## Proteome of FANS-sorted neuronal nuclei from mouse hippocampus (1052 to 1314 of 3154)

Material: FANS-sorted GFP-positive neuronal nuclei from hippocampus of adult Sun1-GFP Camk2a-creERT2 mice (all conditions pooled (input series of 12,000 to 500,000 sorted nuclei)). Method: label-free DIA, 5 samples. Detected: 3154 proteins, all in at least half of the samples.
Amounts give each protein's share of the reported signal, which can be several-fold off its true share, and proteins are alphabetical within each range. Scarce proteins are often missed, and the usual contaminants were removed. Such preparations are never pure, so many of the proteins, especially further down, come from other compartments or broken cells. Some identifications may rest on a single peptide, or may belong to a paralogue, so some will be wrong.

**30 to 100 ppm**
  4933427D14Rik – Isoform of Q6A000, RIKEN cDNA 4933427D14 gene
  Abi1 – Abl interactor 1: annotated in: cytoplasm and nucleus
  Actl6a – Actin-like protein 6A: annotated in: nucleus
  Actn2 – Alpha-actinin-2: annotated in: cytoplasm and myofibril
  Actr3 – Actin-related protein 3: annotated in: cytoplasm and cytoskeleton
  Actr6 – Isoform of Q9D864, ARP6 actin-related protein 6
  Adam22 – Disintegrin and metalloproteinase domain-containing protein 22: annotated in: cell membrane and cell projection
  Add3 – Gamma-adducin: annotated in: cytoplasm and cytoskeleton
  Ajm1 – Apical junction component 1 homolog: annotated in: apical cell membrane and cell projection
  Ak1 – Adenylate kinase isoenzyme 1: annotated in: cytoplasm
  Akap8 – A-kinase anchor protein 8: annotated in: nucleus and nucleolus
  Alcam – CD166 antigen: annotated in: cell membrane and cell projection
  Alyref2 – Isoform of Q9JJW6, Aly/REF export factor 2
  Ank3 – Isoform of G5E8K5, Ankyrin 3, epithelial
  Anxa7 – Annexin A7
  Ap2a1 – AP-2 complex subunit alpha-1: annotated in: cell membrane and membrane
  Ap2b1 – AP-2 complex subunit beta: annotated in: cell membrane and membrane
  Api5 – Apoptosis inhibitor 5: annotated in: nucleus and cytoplasm
  Apoe – Apolipoprotein E: annotated in: secreted and extracellular space
  Arhgap39 – Rho GTPase-activating protein 39: annotated in: nucleus
  Arpc1a – Actin-related protein 2/3 complex subunit 1A: annotated in: cytoplasm and cytoskeleton
  Arpc2 – Actin-related protein 2/3 complex subunit 2: annotated in: cytoplasm and cytoskeleton
  Atad3a – ATPase family AAA domain-containing protein 3A: annotated in: mitochondrion
  Atcay – Caytaxin: annotated in: cell projection and axon
  Bcas1 – Breast carcinoma-amplified sequence 1 homolog: annotated in: cytoplasm
  Bmi1 – Polycomb complex protein BMI-1: annotated in: nucleus and cytoplasm
  Bms1 – BMS1 homolog, ribosome assembly protein (Yeast)
  Brd1 – Bromodomain-containing protein 1: annotated in: nucleus and chromosome
  Brd8 – Bromodomain-containing protein 8: annotated in: nucleus
  Brwd1 – Bromodomain and WD repeat-containing protein 1: annotated in: cytoplasm and nucleus
  Brwd3 – Bromodomain and WD repeat-containing protein 3
  C1qc – Complement C1q subcomponent subunit C: annotated in: secreted and cell surface
  Cadm3 – Cell adhesion molecule 3: annotated in: cell membrane and cell junction
  Cadm4 – Cell adhesion molecule 4: annotated in: membrane
  Caskin1 – Caskin-1: annotated in: cytoplasm
  Cbll1 – E3 ubiquitin-protein ligase Hakai: annotated in: nucleus and nucleoplasm
  Ccdc71l – Coiled-coil domain containing 71 like
  Ccdc9 – Coiled-coil domain-containing protein 9
  Cct7 – T-complex protein 1 subunit eta: annotated in: cytoplasm
  Cd47 – Isoform of Q61735, Leukocyte surface antigen CD47
  Cdkn2aip – CDKN2A-interacting protein: annotated in: nucleus and nucleoplasm
  Cebpb – CCAAT/enhancer-binding protein beta: annotated in: nucleus and cytoplasm
  Cebpz – Isoform of P53569, CCAAT/enhancer binding protein zeta
  Chchd6 – MICOS complex subunit Mic25: annotated in: mitochondrion
  Clasp2 – CLIP-associating protein 2: annotated in: cytoplasm and cytoskeleton
  Cltb – Clathrin light chain B: annotated in: cytoplasmic vesicle membrane and membrane
  Clu – Clusterin: annotated in: secreted and nucleus
  Cnrip1 – CB1 cannabinoid receptor-interacting protein 1
  Coro2b – Coronin-2B: annotated in: cytoplasm and cytoskeleton
  Cpne4 – Copine-4
  Cpsf1 – Cleavage and polyadenylation specificity factor subunit 1: annotated in: nucleus and nucleoplasm
  Csnk2a2 – Casein kinase II subunit alpha': annotated in: nucleus and cytoplasm
  Csnk2b – Casein kinase II subunit beta: annotated in: nucleus
  Cstf1 – Cleavage stimulation factor subunit 1: annotated in: nucleus
  Cstf2 – Isoform of Q8BIQ5, Cleavage stimulation factor, 3' pre-RNA subunit 2
  Ctnnd2 – Catenin delta-2: annotated in: nucleus and cell junction
  Cutc – Copper homeostasis protein cutC homolog: annotated in: cytoplasm and nucleus
  Cycs – Cytochrome c, somatic: annotated in: mitochondrion
  D430041D05Rik – Isoform of A0A2R8VKG2, RIKEN cDNA D430041D05 gene
  Ddx1 – ATP-dependent RNA helicase DDX1: annotated in: nucleus and cytoplasm
  Ddx27 – Probable ATP-dependent RNA helicase DDX27: annotated in: nucleus and nucleolus
  Ddx56 – Probable ATP-dependent RNA helicase DDX56: annotated in: nucleus and nucleolus
  Dld – Dihydrolipoyl dehydrogenase, mitochondrial: annotated in: mitochondrion and nucleus
  Dlg1 – Disks large homolog 1: annotated in: cell membrane and basolateral cell membrane
  Dlgap2 – Disks large-associated protein 2: annotated in: cell membrane and postsynaptic density
  Dnm3 – Isoform of Q8BZ98, dynamin GTPase
  Dpy30 – Protein dpy-30 homolog: annotated in: nucleus and Golgi
  Dusp3 – Dual specificity protein phosphatase 3: annotated in: nucleus and cytoplasm
  Ebna1bp2 – Probable rRNA-processing protein EBP2: annotated in: nucleus and nucleolus
  Eif4a1 – Eukaryotic initiation factor 4A-I: annotated in: cytoplasm and perinuclear region
  Eif4h – Eukaryotic translation initiation factor 4H: annotated in: cytoplasm and perinuclear region
  Eif5a/Eif5a2 – Eukaryotic translation initiation factor 5A-1: annotated in: cytoplasm and nucleus
  Elfn2 – Protein phosphatase 1 regulatory subunit 29: annotated in: membrane
  Epc2 – Enhancer of polycomb homolog 2: annotated in: nucleus
  Exosc5 – Exosome complex component RRP46: annotated in: nucleus and nucleolus
  Exosc8 – Exosome complex component RRP43: annotated in: cytoplasm and nucleus
  Fabp5 – Fatty acid-binding protein 5: annotated in: cytoplasm and nucleus
  Fam32a – Protein FAM32A: annotated in: nucleus
  Flot1 – Flotillin-1: annotated in: cell membrane and endosome
  G3bp2 – Ras GTPase-activating protein-binding protein 2: annotated in: cytoplasm and stress granule
  Gle1 – mRNA export factor GLE1: annotated in: nucleus and cytoplasm
  Gnl2 – Nucleolar GTP-binding protein 2: annotated in: nucleus and nucleolus
  Gphn – Gephyrin: annotated in: postsynaptic cell membrane and cell membrane
  Gpx1 – Glutathione peroxidase 1: annotated in: cytoplasm and mitochondrion
  Grin1 – Glutamate receptor ionotropic, NMDA 1: annotated in: cell membrane and postsynaptic cell membrane
  Grwd1 – Glutamate-rich WD repeat-containing protein 1: annotated in: nucleus and nucleolus
  Heatr1 – HEAT repeat-containing protein 1
  Hkdc1 – Hexokinase HKDC1: annotated in: cytoplasm and mitochondrion
  Hmga1 – High mobility group protein HMG-I/HMG-Y: annotated in: nucleus and chromosome
  Hmgb1 – High mobility group protein B1: annotated in: nucleus and cytoplasm
  Hmgxb4 – HMG box domain containing 4
  Hpcal1 – Hippocalcin-like protein 1: annotated in: membrane
  Hspa1b/Hspa1a – Heat shock 70 kDa protein 1B: annotated in: cytoplasm and cytoskeleton
  Hspa1l – Heat shock 70 kDa protein 1-like
  Hsph1 – Heat shock protein 105 kDa: annotated in: cytoplasm and nucleus
  Iars2 – Isoleucine--tRNA ligase, mitochondrial: annotated in: mitochondrion
  Impact – Protein IMPACT: annotated in: cytoplasm
  Ing5 – Inhibitor of growth protein 5: annotated in: nucleus and chromosome
  Ints1 – Integrator complex subunit 1: annotated in: nucleus
  IntS13 – Integrator complex subunit 13: annotated in: nucleus and cytoplasm
  Itpka – Inositol-trisphosphate 3-kinase A: annotated in: cytoplasm and cytoskeleton
  Kctd12 – BTB/POZ domain-containing protein KCTD12: annotated in: presynaptic cell membrane and postsynaptic cell membrane
  Kiaa0513 – Uncharacterized protein KIAA0513
  Kif5c – Kinesin heavy chain isoform 5C: annotated in: cytoplasm and cytoskeleton
  Kpna1 – Importin subunit alpha-5: annotated in: cytoplasm and nucleus
  L1cam – Isoform of P11627, L1 cell adhesion molecule
  Ldhb – L-lactate dehydrogenase B chain: annotated in: cytoplasm and mitochondrion
  Lrif1 – Isoform of Q8CDD9, Ligand dependent nuclear receptor interacting factor 1
  Ly6h – Lymphocyte antigen 6H: annotated in: cell membrane
  Map1lc3a – Microtubule-associated protein 1 light chain 3 alpha: annotated in: endomembrane system and cytoplasmic vesicle
  Map2k4 – Dual specificity mitogen-activated protein kinase kinase 4: annotated in: cytoplasm and nucleus
  Map7d2 – MAP7 domain-containing protein 2: annotated in: cytoplasm and cytoskeleton
  Mast3 – Microtubule-associated serine/threonine-protein kinase 3: annotated in: cytoplasm
  Mcu – Calcium uniporter protein, mitochondrial: annotated in: mitochondrion
  Meaf6 – Chromatin modification-related protein MEAF6: annotated in: nucleus and nucleolus
  Mink1 – Misshapen-like kinase 1: annotated in: cytoplasm and postsynaptic density
  Mis18bp1 – Mis18-binding protein 1: annotated in: nucleus and chromosome
  Mphosph8 – M-phase phosphoprotein 8: annotated in: nucleus and chromosome
  Mpp2 – MAGUK p55 subfamily member 2: annotated in: cell projection and dendrite
  Mpped1 – Metallophosphoesterase domain-containing protein 1
  Mtfr1l – Mitochondrial fission regulator 1-like: annotated in: mitochondrion
  Mtrex – Exosome RNA helicase MTR4: annotated in: nucleus and nucleoplasm
  Myl6 – Myosin light polypeptide 6
  Mypop – Myb-related transcription factor, partner of profilin: annotated in: nucleus
  Ncbp1 – Nuclear cap-binding protein subunit 1: annotated in: nucleus and cytoplasm
  Ncbp3 – Nuclear cap-binding protein subunit 3: annotated in: nucleus and cytoplasm
  Ncor2 – Isoform of Q9WU42, Nuclear receptor co-repressor 2
  Ndrg2 – Protein NDRG2: annotated in: cytoplasm and perinuclear region
  Ndufa2 – NADH dehydrogenase [ubiquinone] 1 alpha subcomplex subunit 2: annotated in: mitochondrion
  Ndufb9 – NADH dehydrogenase [ubiquinone] 1 beta subcomplex subunit 9: annotated in: mitochondrion
  Ndufs8 – NADH dehydrogenase [ubiquinone] iron-sulfur protein 8, mitochondrial: annotated in: mitochondrion
  Necap1 – Adaptin ear-binding coat-associated protein 1: annotated in: cytoplasmic vesicle and clathrin-coated vesicle membrane
  Negr1 – Neuronal growth regulator 1: annotated in: cell membrane
  Nipsnap1 – Protein NipSnap homolog 1: annotated in: mitochondrion
  Noc2l – Isoform of Q9WV70, Nucleolar complex protein 2 homolog
  Noc3l – Nucleolar complex protein 3 homolog: annotated in: nucleus and nucleolus
  Nop14 – Nucleolar protein 14: annotated in: nucleus and nucleolus
  Nop16 – Nucleolar protein 16: annotated in: nucleus and nucleolus
  Nop53 – Ribosome biogenesis protein NOP53: annotated in: nucleus and nucleolus
  Nr3c2 – Isoform of Q8VII8, Nr3c2 protein
  Nsd3 – Histone-lysine N-methyltransferase NSD3: annotated in: nucleus and chromosome
  Nvl – Nuclear valosin-containing protein-like: annotated in: nucleus and nucleolus
  Ociad2 – OCIA domain-containing protein 2: annotated in: endosome and mitochondrion
  Pabpc1 – Polyadenylate-binding protein 1: annotated in: cytoplasm and stress granule
  Paics – Bifunctional phosphoribosylaminoimidazole carboxylase/phosphoribosylaminoimidazole succinocarboxamide synthetase
  Paxbp1 – PAX3- and PAX7-binding protein 1: annotated in: nucleus
  Pcsk1n – ProSAAS: annotated in: secreted and Golgi
  Pdia6 – Protein disulfide-isomerase A6: annotated in: endoplasmic reticulum and cell membrane
  Pfkp – ATP-dependent 6-phosphofructokinase, platelet type: annotated in: cytoplasm
  Pkp2 – Plakophilin-2: annotated in: nucleus and cell junction
  Polr2e – DNA-directed RNA polymerases I, II, and III subunit RPABC1: annotated in: nucleus and nucleolus
  Polr2l – DNA-directed RNA polymerases I, II, and III subunit RPABC5: annotated in: nucleus and nucleolus
  Ppfia2 – Isoform of Q8BSS9, Liprin-alpha-2
  Ppil3 – Peptidyl-prolyl cis-trans isomerase-like 3
  Ppp1cb – Serine/threonine-protein phosphatase PP1-beta catalytic subunit: annotated in: cytoplasm and nucleus
  Ppp1r8 – Nuclear inhibitor of protein phosphatase 1: annotated in: nucleus
  Praf2 – PRA1 family protein 2: annotated in: endosome membrane
  Prdm2 – PR domain containing 2, with ZNF domain
  Prdx6 – Peroxiredoxin-6: annotated in: cytoplasm and lysosome
  Prickle2 – Prickle-like protein 2: annotated in: nucleus
  Prkacb – cAMP-dependent protein kinase catalytic subunit beta: annotated in: cytoplasm and cell membrane
  Prkar2a – cAMP-dependent protein kinase type II-alpha regulatory subunit: annotated in: cytoplasm and cell membrane
  Prkcb – Protein kinase C beta type: annotated in: cytoplasm and nucleus
  Prkce – Protein kinase C epsilon type: annotated in: cytoplasm and cytoskeleton
  Prr12 – Proline-rich protein 12: annotated in: nucleus and postsynaptic density
  Psma1 – Proteasome subunit alpha type-1: annotated in: cytoplasm and nucleus
  Psma2 – Proteasome subunit alpha type-2: annotated in: cytoplasm and nucleus
  Psma5 – Proteasome subunit alpha type-5: annotated in: cytoplasm and nucleus
  Psmb6 – Proteasome subunit beta type-6: annotated in: cytoplasm and nucleus
  Psmc3 – 26S proteasome regulatory subunit 6A: annotated in: cytoplasm and nucleus
  Psmd2 – 26S proteasome non-ATPase regulatory subunit 2
  Ptges3 – Prostaglandin E synthase 3: annotated in: cytoplasm
  Ptk2b – Protein-tyrosine kinase 2-beta: annotated in: cytoplasm and perinuclear region
  Ptprs – Receptor-type tyrosine-protein phosphatase S: annotated in: cell membrane and cell projection
  Ptprz1 – Receptor-type tyrosine-protein phosphatase zeta: annotated in: cell membrane and secreted
  Rab11fip2 – Rab11 family-interacting protein 2: annotated in: cell membrane and recycling endosome membrane
  Rab1a – Isoform of P62821, RAB1A, member RAS oncogene family
  Rab6b – Ras-related protein Rab-6B: annotated in: Golgi and endoplasmic reticulum
  Rab7a – Ras-related protein Rab-7a: annotated in: cytoplasmic vesicle and phagosome membrane
  Rack1 – Small ribosomal subunit protein RACK1: annotated in: cell membrane and cytoplasm
  Ranbp1 – Ran-specific GTPase-activating protein
  Rbm28 – RNA-binding protein 28: annotated in: nucleus and nucleolus
  Rbm3 – RNA-binding protein 3: annotated in: nucleus and cytoplasm
  Rbm45 – RNA-binding protein 45: annotated in: cytoplasm and nucleus
  Rbm6 – RNA binding motif protein 6
  Rcor3 – Isoform of Q6PGA0, REST corepressor 3
  Rfx3 – Transcription factor RFX3: annotated in: nucleus
  Rhog – Rho-related GTP-binding protein RhoG: annotated in: cell membrane
  Rpl14 – Large ribosomal subunit protein eL14: annotated in: cytoplasm
  Rpl22l1 – Ribosomal protein eL22-like 1
  Rpl23 – Large ribosomal subunit protein uL14: annotated in: cytoplasm
  Rpl30 – Large ribosomal subunit protein eL30: annotated in: cytoplasm
  Rpl9 – Large ribosomal subunit protein uL6: annotated in: cytoplasm
  Rplp2 – Large ribosomal subunit protein P2
  Rps11 – Small ribosomal subunit protein uS17: annotated in: cytoplasm and nucleus
  Rps15a – Small ribosomal subunit protein uS8: annotated in: cytoplasm and nucleus
  Rps16 – Small ribosomal subunit protein uS9: annotated in: cytoplasm and nucleus
  Rps18 – Small ribosomal subunit protein uS13: annotated in: cytoplasm
  Rps19 – Small ribosomal subunit protein eS19: annotated in: cytoplasm and nucleus
  Rps19bp1 – Active regulator of SIRT1: annotated in: nucleus and nucleolus
  Rps27 – Small ribosomal subunit protein eS27: annotated in: cytoplasm and nucleus
  Rps28 – Small ribosomal subunit protein eS28: annotated in: cytoplasm and cytosol
  Rps8 – Small ribosomal subunit protein eS8: annotated in: cytoplasm and membrane
  Rps9 – Small ribosomal subunit protein uS4: annotated in: cytoplasm and nucleus
  Rsrc1 – Serine/Arginine-related protein 53: annotated in: nucleus and cytoplasm
  Rtn3 – Reticulon-3: annotated in: endoplasmic reticulum and Golgi
  Sap30l – Histone deacetylase complex subunit SAP30L: annotated in: nucleus and nucleolus
  Sec13 – Protein SEC13 homolog: annotated in: cytoplasmic vesicle and copii-coated vesicle membrane
  Septin6 – Septin-6: annotated in: cytoplasm and cytoskeleton
  Sf3b5 – Splicing factor 3B subunit 5: annotated in: nucleus
  Slc17a7 – Vesicular glutamate transporter 1: annotated in: cytoplasmic vesicle and secretory vesicle
  Slc4a4 – Isoform of O88343, Anion exchange protein
  Slc6a11 – Sodium- and chloride-dependent GABA transporter 3: annotated in: cell membrane
  Slc8a2 – Sodium/calcium exchanger 2: annotated in: cell membrane and basolateral cell membrane
  Slx9 – Ribosome biogenesis protein SLX9 homolog: annotated in: nucleus and nucleolus
  Smarcd3 – SWI/SNF-related matrix-associated actin-dependent regulator of chromatin subfamily D member 3: annotated in: nucleus
  Sorbs2 – Sorbin and SH3 domain-containing protein 2: annotated in: cytoplasm and perinuclear region
  Sptbn4 – Spectrin beta chain
  Srfbp1 – Serum response factor-binding protein 1: annotated in: cytoplasm and perinuclear region
  Stip1 – Stress-induced-phosphoprotein 1: annotated in: cytoplasm and nucleus
  Stmn1 – Stathmin: annotated in: cytoplasm and cytoskeleton
  Stx1a – Syntaxin-1A: annotated in: cytoplasmic vesicle and secretory vesicle
  Sucla2 – Succinate--CoA ligase [ADP-forming] subunit beta, mitochondrial: annotated in: mitochondrion
  Sugt1 – Protein SGT1 homolog: annotated in: cytoplasm and nucleus
  Supt4h1a/Supt4h1b – Transcription elongation factor SPT4-A: annotated in: nucleus
  Surf6 – Surfeit locus protein 6: annotated in: nucleus and nucleoplasm
  Syf2 – Pre-mRNA-splicing factor SYF2: annotated in: nucleus
  Syngr1 – Synaptogyrin-1: annotated in: cytoplasmic vesicle and secretory vesicle
  Synj1 – Synaptojanin-1: annotated in: cytoplasm and perinuclear region
  Taf4 – Isoform of E9QAP7, TATA-box binding protein associated factor 4
  Taf6 – Transcription initiation factor TFIID subunit 6: annotated in: nucleus
  Tbc1d10b – TBC1 domain family member 10B: annotated in: cytoplasm
  Tcp1 – T-complex protein 1 subunit alpha: annotated in: cytoplasm and cytosol
  Tecr – Very-long-chain enoyl-CoA reductase: annotated in: endoplasmic reticulum
  Tfip11 – Tuftelin-interacting protein 11: annotated in: cytoplasm and nucleus
  Thoc5 – Isoform of Q8BKT7, THO complex 5
  Tkt – Transketolase
  Tom1l2 – TOM1-like protein 2
  Tox4 – TOX high mobility group box family member 4: annotated in: nucleus and chromosome
  Trerf1 – Transcriptional-regulating factor 1: annotated in: nucleus
  Tst – Thiosulfate sulfurtransferase: annotated in: mitochondrion
  Ubn1 – Ubinuclein-1: annotated in: nucleus and nucleoplasm
  Utp20 – Small subunit processome component 20 homolog: annotated in: nucleus and nucleolus
  Utp6 – U3 small nucleolar RNA-associated protein 6 homolog: annotated in: nucleus and nucleolus
  Vamp1 – Vesicle-associated membrane protein 1: annotated in: cytoplasmic vesicle and secretory vesicle
  Virma – Protein virilizer homolog: annotated in: nucleus and nucleoplasm
  Wasf1 – Actin-binding protein WASF1: annotated in: cytoplasm and cytoskeleton
  Wdr1 – WD repeat-containing protein 1: annotated in: cytoplasm and cytoskeleton
  Wdr3 – WD repeat-containing protein 3: annotated in: nucleus and nucleolus
  Wdr43 – WD repeat-containing protein 43: annotated in: nucleus and nucleolus
  Wdr70 – WD repeat-containing protein 70
  Yars1 – Tyrosine--tRNA ligase, cytoplasmic: annotated in: cytoplasm and nucleus
  Yeats4 – YEATS domain-containing protein 4: annotated in: nucleus
  Ywhae – 14-3-3 protein epsilon: annotated in: nucleus and cytoplasm
  Zbtb38 – Isoform of Q3LR78, Zinc finger and BTB domain containing 38
  Zbtb45 – Zinc finger and BTB domain-containing protein 45: annotated in: nucleus
  Zcchc10 – Zinc finger CCHC domain-containing protein 10
  Zcchc8 – Zinc finger CCHC domain-containing protein 8: annotated in: nucleus and nucleoplasm
  Zkscan16 – Zinc finger with KRAB and SCAN domains 16
  Zmym4 – Zinc finger MYM-type protein 4
  Znf148 – Zinc finger protein 148: annotated in: nucleus
  Znf687 – Zinc finger protein 687: annotated in: cytoplasm and nucleus
  Zscan26 – Zinc finger and SCAN domain-containing protein 26: annotated in: nucleus